== Pitslre – Serine/threonine-protein kinase PITSLRE in Drosophila melanogaster ==

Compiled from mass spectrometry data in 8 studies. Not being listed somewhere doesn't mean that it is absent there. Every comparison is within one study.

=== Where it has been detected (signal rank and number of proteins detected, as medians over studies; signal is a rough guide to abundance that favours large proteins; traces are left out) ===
larva | #2100 of 5000 (1 study)
prepupa | #3100 of 6900 (1 study)
S2R+ cells | #2700 of 4200 (1 study)

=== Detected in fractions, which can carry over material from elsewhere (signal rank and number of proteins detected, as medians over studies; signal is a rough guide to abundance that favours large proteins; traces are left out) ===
embryo, nucleus | #540 of 3600 (1 study)
L2-4 cells, final pellet | #780 of 3300 (1 study)

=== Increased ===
Fl(2)d knockdown vs lacZ control knockdown [Drosophila S2R+ cells]: 1.8x (n=4)

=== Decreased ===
P. entomophila infection (16 h) vs uninfected [dissected guts of adult female Drosophila melanogaster]: 1.9x (n=5)

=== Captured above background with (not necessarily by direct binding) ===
Vasa-GFP pull-down vs GFP alone [anti-GFP pull-downs from ovaries of transgenic Drosophila melanogaster flies]: quantified only in Vasa (n=3)
UV crosslinked vs non-crosslinked [oligo-dT polyA+ RNA pull-downs from Drosophila S2 cells]: 30x (n=3)
formaldehyde crosslinked vs non-crosslinked [oligo-dT polyA+ RNA pull-downs from Drosophila S2 cells]: 14x (n=3)
anti-dCoREST pull-down vs IgG control [anti-dCoREST pull-downs from nuclear extracts of Drosophila melanogaster S2 cells]: 2.5x (n=4)